Title: Calcrl (Calcitonin gene-related peptide type 1 receptor), Rattus norvegicus [Q63118]

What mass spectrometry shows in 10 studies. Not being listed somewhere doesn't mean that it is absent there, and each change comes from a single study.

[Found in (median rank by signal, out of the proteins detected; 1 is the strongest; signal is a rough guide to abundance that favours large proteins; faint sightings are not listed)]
- lung — rank 1200 of 5100 (3 studies, 1100 to 1800)
- spinal cord — rank 2100 of 5500 (4 studies, 1700 to 3300)
- glomerulus — rank 2600 of 6200 (1 study)

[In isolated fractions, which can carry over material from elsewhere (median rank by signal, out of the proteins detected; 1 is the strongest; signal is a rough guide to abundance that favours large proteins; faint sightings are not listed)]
- L6 myoblasts, membranes — rank 1700 of 6200 (1 study)

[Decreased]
- 3 days of differentiation vs undifferentiated myoblasts — membrane-enriched fraction of rat L6 myoblast cell line differentiated into myotubes — 1.4× (n=3)
- 7-day myotubes vs undifferentiated myoblasts — membrane-enriched fraction of rat L6 myoblast cell line differentiated into myotubes — 1.7× (n=3)
- bronchopulmonary dysplasia model with vehicle vs sham — lungs of neonatal rats — 1.7× (n=6)

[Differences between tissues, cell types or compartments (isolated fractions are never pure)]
- kidney vs lung — Rattus norvegicus — quantified only in lung (n=8, technical repeats)
- tubules vs glomeruli, after ex vivo perifusion — Rattus norvegicus — 14× lower (n=3)
- lung vs kidney — Rattus norvegicus — quantified only in lung (n=4)